# CDH9 – Cadherin-9, Homo sapiens [Q9ULB4]

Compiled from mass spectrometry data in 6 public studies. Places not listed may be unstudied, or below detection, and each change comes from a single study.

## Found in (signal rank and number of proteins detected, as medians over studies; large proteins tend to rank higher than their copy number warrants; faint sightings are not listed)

• cerebrospinal fluid: no. 800 of 1200 (1 study)
• prefrontal cortex: no. 4100 of 8500 (1 study)
• cerebral cortex: no. 4200 of 6200 (2 studies, 3700 to 4700)

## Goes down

• human induced pluripotent stem cells 201B7 vs human dermal fibroblasts HDF1388 in culture | iPSC 201B7 vs parental dermal fibroblasts | quantified only in Fibroblasts (n=3)

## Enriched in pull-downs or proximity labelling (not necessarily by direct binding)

• human cerebrospinal fluid peptides in the flow-through of mixed-mode anion exchange glycopeptide enrichment | nanoparticle set B enrichment vs no nanoparticles | quantified only in Nanoparticle B (n=2)